## VCAN Versican core protein in Gallus gallus

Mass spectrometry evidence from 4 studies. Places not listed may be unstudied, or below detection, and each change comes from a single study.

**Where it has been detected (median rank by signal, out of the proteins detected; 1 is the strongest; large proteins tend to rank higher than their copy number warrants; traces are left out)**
- brain	rank 650 of 6300 (1 study)
- midbrain	rank 1500 of 5800 (1 study)
- chondrogenic micromass culture	rank 2200 of 5900 (1 study)

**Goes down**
- day 15 vs day 1 of chondrogenic culture [chondrogenic micromass cultures from chicken embryonic limb bud chondroprogenitor cells]: 10x (n=3)
- day 6 vs day 1 of chondrogenic culture [chondrogenic micromass cultures from chicken embryonic limb bud chondroprogenitor cells]: 5.2x (n=3)

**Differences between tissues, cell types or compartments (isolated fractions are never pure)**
- migrasomes (collagen) vs cell body [Gallus gallus embryo cells]: 2.7x higher (n=3)
- migrasomes (trypsin) vs cell body [Gallus gallus embryo cells]: 2.3x higher (n=2)